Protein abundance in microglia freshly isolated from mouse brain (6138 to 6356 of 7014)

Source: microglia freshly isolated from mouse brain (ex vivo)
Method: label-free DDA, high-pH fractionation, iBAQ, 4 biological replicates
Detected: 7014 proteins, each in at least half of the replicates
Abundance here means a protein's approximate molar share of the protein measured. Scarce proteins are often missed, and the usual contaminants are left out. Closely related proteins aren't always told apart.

Cell growth regulator with RING finger domain protein 1 (Cgrrf1): 0.41 ppm, seen in 3 of 4; Vinexin (Sorbs3): 0.41 ppm; Translocating chain-associated membrane protein 2 (Tram2): 0.41 ppm, seen in 2 of 4; CMP-N-acetylneuraminate-beta-galactosamide-alpha-2,3-sialyltransferase 2 (St3gal2): 0.41 ppm, seen in 2 of 4; Structure-specific endonuclease subunit SLX4 (Slx4): 0.4 ppm; Nesprin-2 (Syne2): 0.4 ppm; Zinc finger and BTB domain-containing protein 17 (Zbtb17): 0.4 ppm; Serine/threonine-protein kinase ATR (Atr): 0.4 ppm; Membrane-bound glycerophospholipid O-acyltransferase 2 (Mboat2): 0.4 ppm; UPF3 regulator of nonsense transcripts homolog A (Yeast) (Upf3a): 0.4 ppm; Beta-galactoside alpha-2,6-sialyltransferase 1 (St6gal1): 0.4 ppm; Histone-lysine N-methyltransferase SETDB2 (Setdb2): 0.4 ppm; Synaptoporin (Synpr): 0.4 ppm, seen in 3 of 4; 12S rRNA N(4)-cytidine methyltransferase METTL15 (Mettl15): 0.4 ppm; Mesoderm induction early response protein 3 (Mier3): 0.4 ppm.
N-acetylneuraminate (7)9-O-acetyltransferase (Casd1): 0.4 ppm; Ral GTPase-activating protein subunit alpha-1 (Ralgapa1): 0.4 ppm; Regulator of G-protein signaling 6 (Rgs6): 0.4 ppm, seen in 3 of 4; Protein ARK2N (Ark2n): 0.39 ppm, seen in 3 of 4; Vacuolar fusion protein MON1 homolog B (Mon1b): 0.39 ppm; StAR-related lipid transfer protein 7, mitochondrial (Stard7): 0.39 ppm, seen in 3 of 4; Distal membrane-arm assembly complex protein 2 (Dmac2): 0.39 ppm, seen in 3 of 4; Low-density lipoprotein receptor-related protein 1B (Lrp1b): 0.39 ppm; Uncharacterized protein KIAA1671 (Kiaa1671): 0.39 ppm, seen in 3 of 4; Mitochondrial thiamine pyrophosphate carrier (Slc25a19): 0.39 ppm; BCL2/adenovirus E1B 19 kDa protein-interacting protein 2 (Bnip2): 0.39 ppm; Mitogen-activated protein kinase kinase kinase 5 (Map3k5): 0.39 ppm; Integrin alpha-7 (Itga7): 0.39 ppm; Histone acetyltransferase KAT2A (Kat2a): 0.39 ppm; Sushi domain-containing protein 3 (Susd3): 0.39 ppm, seen in 3 of 4.
Mucosa-associated lymphoid tissue lymphoma translocation protein 1 homolog (Malt1): 0.39 ppm; Protein spire homolog 1 (Spire1): 0.39 ppm, seen in 3 of 4; Fucose mutarotase (Fuom): 0.38 ppm; Zinc finger protein 646 (Zfp646): 0.38 ppm; Transmembrane protein 237 (Tmem237): 0.38 ppm, seen in 3 of 4; Claudin domain-containing protein 1 (Cldnd1): 0.38 ppm, seen in 2 of 4; E3 ubiquitin-protein ligase TRIM11 (Trim11): 0.38 ppm; Mediator of RNA polymerase II transcription subunit 13-like (Med13l): 0.38 ppm; Histone demethylase UTY (Uty): 0.38 ppm; Gasdermin-E (Gsdme): 0.38 ppm; Protein phosphatase 1E (Ppm1e): 0.38 ppm; N-acetyltransferase ESCO1 (Esco1): 0.38 ppm; Ectonucleoside triphosphate diphosphohydrolase 2 (Entpd2): 0.38 ppm; rRNA methyltransferase 3, mitochondrial (Mrm3): 0.37 ppm, seen in 3 of 4; Amine oxidase [copper-containing] 3 (Aoc3): 0.37 ppm.
Signal-induced proliferation-associated 1-like protein 1 (Sipa1l1): 0.37 ppm; Solute carrier family 2, facilitated glucose transporter member 8 (Slc2a8): 0.37 ppm; E3 ubiquitin-protein ligase RNF180 (Rnf180): 0.37 ppm; F-box/LRR-repeat protein 15 (Fbxl15): 0.37 ppm; Protein mono-ADP-ribosyltransferase PARP16 (Parp16): 0.37 ppm; S phase cyclin A-associated protein in the ER (Scaper): 0.37 ppm; ABI family member 3 binding protein (Abi3bp): 0.37 ppm, seen in 3 of 4; RNA-binding protein 12B-A (Rbm12b1): 0.37 ppm; MLX-interacting protein (Mlxip): 0.37 ppm, seen in 3 of 4; Hippocalcin-like protein 4 (Hpcal4): 0.37 ppm, seen in 3 of 4; Huntingtin-interacting protein 1-related protein (Hip1r): 0.37 ppm; GDNF-inducible zinc finger protein 1 (Gzf1): 0.37 ppm; Heparan-sulfate 6-O-sulfotransferase 1 (Hs6st1): 0.37 ppm; Putative E3 ubiquitin-protein ligase UNKL (Unkl): 0.37 ppm; Divergent protein kinase domain 2A (Dipk2a): 0.36 ppm.
F-box/LRR-repeat protein 3 (Fbxl3): 0.36 ppm; Germ cell-less protein-like 1 (Gmcl1): 0.36 ppm; Phosphatidylcholine-sterol acyltransferase (Lcat): 0.36 ppm, seen in 3 of 4; Mitogen-activated protein kinase 8 (Mapk8): 0.36 ppm; RNA-binding E3 ubiquitin-protein ligase MEX3C (Mex3c): 0.36 ppm; Selenoprotein N (Selenon): 0.36 ppm; Thrombospondin-4 (Thbs4): 0.36 ppm; Pantothenate kinase 3 (Pank3): 0.36 ppm; Syntaphilin (Snph): 0.36 ppm; Dolichyldiphosphatase 1 (Dolpp1): 0.36 ppm; Phosphatidate cytidylyltransferase 1 (Cds1): 0.36 ppm; Zinc finger protein ZFP2 (Zfp2): 0.36 ppm; Osteopetrosis-associated transmembrane protein 1 (Ostm1): 0.36 ppm; Kunitz-type protease inhibitor 1 (Spint1): 0.36 ppm; Macoilin (Maco1): 0.35 ppm.
Trinucleotide repeat-containing gene 18 protein (Tnrc18): 0.35 ppm; ATP-binding cassette sub-family A member 2 (Abca2): 0.35 ppm; Plakophilin-1 (Pkp1): 0.35 ppm; tRNA pseudouridine(38/39) synthase (Pus3): 0.35 ppm; Zinc finger protein 654 (Znf654): 0.35 ppm; GON-4-like protein (Gon4l): 0.35 ppm; Ubiquitin carboxyl-terminal hydrolase 36 (Usp36): 0.35 ppm; N-acetyllactosaminide alpha-1,3-galactosyltransferase (Ggta1): 0.35 ppm; Filamin A-interacting protein 1-like (Filip1l): 0.35 ppm; Protein Smaug homolog 2 (Samd4b): 0.35 ppm, seen in 3 of 4; BLOC-2 complex member HPS5 (Hps5): 0.35 ppm; E3 ubiquitin-protein ligase TRAF7 (Traf7): 0.35 ppm; Angiomotin (Amot): 0.35 ppm, seen in 3 of 4; U7 snRNA-associated Sm-like protein LSm11 (Lsm11): 0.34 ppm, seen in 3 of 4; Dedicator of cytokinesis protein 9 (Dock9): 0.34 ppm.
Zinc finger protein Helios (Ikzf2): 0.34 ppm; Arf-GAP with GTPase, ANK repeat and PH domain-containing protein 1 (Agap1): 0.34 ppm; Inactive tyrosine-protein kinase PRAG1 (Prag1): 0.34 ppm; E3 ubiquitin-protein ligase Praja-1 (Pja1): 0.34 ppm, seen in 3 of 4; PMS1 homolog 1, mismatch repair system component (Pms1): 0.34 ppm; rRNA N(6)-adenosine-methyltransferase ZCCHC4 (Zcchc4): 0.34 ppm; Prolyl endopeptidase-like (Prepl): 0.34 ppm; Calsyntenin-3 (Clstn3): 0.34 ppm, seen in 3 of 4; Zinc finger and BTB domain-containing protein 25 (Zbtb25): 0.34 ppm, seen in 2 of 4; Cyclin-Y-like protein 1 (Ccnyl1): 0.34 ppm, seen in 3 of 4; Nuclear receptor-interacting protein 2 (Nrip2): 0.34 ppm; F-box/LRR-repeat protein 19 (Fbxl19): 0.34 ppm, seen in 3 of 4; G patch domain-containing protein 4 (Gpatch4): 0.34 ppm; Protein-L-isoaspartate O-methyltransferase domain-containing protein 2 (Pcmtd2): 0.34 ppm; Homeobox and leucine zipper protein Homez (Homez): 0.34 ppm.
Epimerase family protein SDR39U1 (Sdr39u1): 0.33 ppm; Cryptochrome-2 (Cry2): 0.33 ppm; Armadillo repeat-containing protein 5 (Armc5): 0.33 ppm; Intraflagellar transport-associated protein (Iftap): 0.33 ppm, seen in 3 of 4; Mediator of RNA polymerase II transcription subunit 10 (Med10): 0.33 ppm; HMG box-containing protein 1 (Hbp1): 0.33 ppm; Beta-2 adrenergic receptor (Adrb2): 0.33 ppm, seen in 3 of 4; Transmembrane and coiled-coil domains protein 1 (Tmcc1): 0.33 ppm; polynucleotide adenylyltransferase (Tent5a): 0.33 ppm; Calcium-dependent secretion activator 1 (Cadps): 0.33 ppm; Protein O-mannosyl-transferase 1 (Pomt1): 0.33 ppm; p53 and DNA damage-regulated protein 1 (Pdrg1): 0.33 ppm, seen in 2 of 4; NF-kappa-B inhibitor alpha (Nfkbia): 0.33 ppm, seen in 3 of 4; Calcitonin gene-related peptide type 1 receptor (Calcrl): 0.33 ppm; Ubiquitin-protein ligase E3B (Ube3b): 0.33 ppm.
Ubiquitin carboxyl-terminal hydrolase 40 (Usp40): 0.33 ppm; GTPase-activating Rap/Ran-GAP domain-like protein 3 (Garnl3): 0.33 ppm; Rap1 GTPase-activating protein 2 (Rap1gap2): 0.33 ppm; Limbic system-associated membrane protein (Lsamp): 0.33 ppm; Ubiquitin-conjugating enzyme E2 J2 (Ube2j2): 0.33 ppm, seen in 3 of 4; Retrotransposon-derived protein PEG10 (Peg10): 0.33 ppm, seen in 3 of 4; E3 ubiquitin-protein ligase Topors (Topors): 0.33 ppm, seen in 3 of 4; Intermembrane lipid transfer protein VPS13B (Vps13b): 0.33 ppm; PAN2-PAN3 deadenylation complex catalytic subunit Pan2 (Pan2): 0.33 ppm; Peroxisome proliferator-activated receptor delta (Ppard): 0.32 ppm; DNA mismatch repair protein Msh3 (Msh3): 0.32 ppm; Succinate dehydrogenase assembly factor 3, mitochondrial (Sdhaf3): 0.32 ppm, seen in 2 of 4; Jerky protein homolog-like (Jrkl): 0.32 ppm; Kinesin-like protein KIF13A (Kif13a): 0.32 ppm; Kelch domain-containing protein 2 (Klhdc2): 0.32 ppm.
Semaphorin-4D (Sema4d): 0.32 ppm; Actin-related protein 3B (Actr3b): 0.32 ppm, seen in 3 of 4; Acidic fibroblast growth factor intracellular-binding protein (Fibp): 0.32 ppm; PALM2-AKAP2 fusion protein (Pakap): 0.31 ppm, seen in 3 of 4; Zinc finger and SCAN domain-containing protein 21 (Zscan21): 0.31 ppm, seen in 2 of 4; Carbohydrate sulfotransferase 12 (Chst12): 0.31 ppm, seen in 3 of 4; Zinc finger protein 8 (Znf8): 0.31 ppm; 2-oxoadipate dehydrogenase complex component E1 (Dhtkd1): 0.31 ppm; SRSF protein kinase 3 (Srpk3): 0.31 ppm, seen in 3 of 4; SNF-related serine/threonine-protein kinase (Snrk): 0.31 ppm; Disks large homolog 4 (Dlg4): 0.31 ppm; AKT-interacting protein (Aktip): 0.31 ppm; Little elongation complex subunit 2 (Ice2): 0.31 ppm; Protein C1orf43 homolog (Q8R092): 0.31 ppm, seen in 3 of 4; CMP-N-acetylneuraminate-beta-galactosamide-alpha-2,3-sialyltransferase 4 (St3gal4): 0.31 ppm, seen in 3 of 4.
Protein FAM234B (Fam234b): 0.31 ppm; Neurotrophin receptor-interacting factor 1 (Nrif1): 0.31 ppm; Cyclic AMP-dependent transcription factor ATF-6 beta (Atf6b): 0.31 ppm, seen in 3 of 4; Krev interaction trapped protein 1 (Krit1): 0.31 ppm; Kinesin-like protein KIF21A (Kif21a): 0.31 ppm; MAGUK p55 subfamily member 7 (Mpp7): 0.31 ppm; Metal transporter CNNM3 (Cnnm3): 0.31 ppm; Collagen alpha-1(VI) chain (Col6a1): 0.31 ppm; Zinc finger protein 579 (Znf579): 0.31 ppm, seen in 3 of 4; Zinc finger and BTB domain-containing protein 38 (Zbtb38): 0.3 ppm; Ephrin type-A receptor 2 (Epha2): 0.3 ppm; Coatomer subunit zeta-2 (Copz2): 0.3 ppm, seen in 3 of 4; Occludin (Ocln): 0.3 ppm, seen in 3 of 4; Disheveled-associated activator of morphogenesis 1 (Daam1): 0.3 ppm; Ectonucleotide pyrophosphatase/phosphodiesterase family member 5 (Enpp5): 0.3 ppm.
Retroelement silencing factor 1 (Resf1): 0.3 ppm; Protein Hook homolog 1 (Hook1): 0.3 ppm, seen in 2 of 4; Bcl-2-like protein 11 (Bcl2l11): 0.3 ppm, seen in 3 of 4; Aromatic-L-amino-acid decarboxylase (Ddc): 0.3 ppm; F-box/LRR-repeat protein 14 (Fbxl14): 0.3 ppm, seen in 3 of 4; Testis development-related protein (Tdrp): 0.3 ppm; Epidermal growth factor receptor kinase substrate 8-like protein 2 (Eps8l2): 0.3 ppm; Zinc finger and BTB domain containing 37 (Zbtb37): 0.3 ppm; Palmitoyltransferase ZDHHC7 (Zdhhc7): 0.3 ppm, seen in 2 of 4; Cysteine-rich protein 2-binding protein (Kat14): 0.3 ppm; Transmembrane protein 179B (Tmem179b): 0.3 ppm, seen in 2 of 4; Glutamate decarboxylase 2 (Gad2): 0.3 ppm, seen in 3 of 4; H-2 class II histocompatibility antigen, A beta chain (H2-Ab1): 0.3 ppm, seen in 3 of 4; Coiled-coil domain-containing protein 186 (Ccdc186): 0.3 ppm; Programmed cell death protein 2-like (Pdcd2l): 0.3 ppm, seen in 2 of 4.
DNA ligase 4 (Lig4): 0.3 ppm; Protein Aster-B (Gramd1b): 0.29 ppm; Spindlin interactor and repressor of chromatin-binding protein (Spindoc): 0.29 ppm, seen in 3 of 4; LIM and cysteine-rich domains protein 1 (Lmcd1): 0.29 ppm, seen in 3 of 4; Serine/threonine-protein kinase SIK2 (Sik2): 0.29 ppm, seen in 3 of 4; Protein MTSS 2 (Mtss2): 0.29 ppm; Metal regulatory transcription factor 1 (Mtf1): 0.29 ppm; Solute carrier organic anion transporter family member 1C1 (Slco1c1): 0.29 ppm, seen in 3 of 4; Solute carrier family 35 member C2 (Slc35c2): 0.29 ppm; DNA oxidative demethylase ALKBH2 (Alkbh2): 0.29 ppm; Protein orai-2 (Orai2): 0.29 ppm, seen in 2 of 4; Chloride intracellular channel protein 5 (Clic5): 0.29 ppm; Endothelial cell-specific chemotaxis regulator (Ecscr): 0.29 ppm, seen in 2 of 4; CMRF-35-like molecule 4 (Cd300c2): 0.29 ppm; Homocysteine-responsive endoplasmic reticulum-resident ubiquitin-like domain member 2 protein (Herpud2): 0.29 ppm, seen in 3 of 4.
Kinase suppressor of Ras 1 (Ksr1): 0.29 ppm; Kelch-like 5 (Klhl5): 0.29 ppm, seen in 3 of 4; Vacuolar protein sorting 13D (Vps13d): 0.29 ppm; Centrosomal protein of 290 kDa (Cep290): 0.29 ppm; E3 ubiquitin-protein ligase HERC2 (Herc2): 0.29 ppm; Choline dehydrogenase, mitochondrial (Chdh): 0.29 ppm; DNA topoisomerase 2-binding protein 1 (Topbp1): 0.28 ppm; NEDD4 family-interacting protein 1 (Ndfip1): 0.28 ppm, seen in 3 of 4; Solute carrier family 53 member 1 (Xpr1): 0.28 ppm; Ubiquitin carboxyl-terminal hydrolase 42 (Usp42): 0.28 ppm, seen in 3 of 4; Ankyrin repeat domain 12 (Ankrd12): 0.28 ppm; Apoptosis-stimulating of p53 protein 2 (Tp53bp2): 0.28 ppm, seen in 3 of 4; Zinc finger protein ZFAT (Zfat): 0.28 ppm; Aryl hydrocarbon receptor nuclear translocator 2 (Arnt2): 0.28 ppm; Tetraspanin-33 (Tspan33): 0.28 ppm, seen in 2 of 4.
Centrosomal protein of 83 kDa (Cep83): 0.28 ppm; Olfactory marker protein (Omp): 0.28 ppm, seen in 2 of 4; ATP-dependent RNA helicase DHX33 (Dhx33): 0.28 ppm; Probable transmembrane reductase CYB561D1 (Cyb561d1): 0.28 ppm, seen in 2 of 4; Protein zer-1 homolog (Zer1): 0.28 ppm; Histidine ammonia-lyase (Hal): 0.28 ppm; Mitochondrial genome maintenance exonuclease 1 (Mgme1): 0.28 ppm, seen in 3 of 4; Sodium-independent sulfate anion transporter (Slc26a11): 0.28 ppm; Rearranged L-myc fusion sequence (Rlf): 0.28 ppm.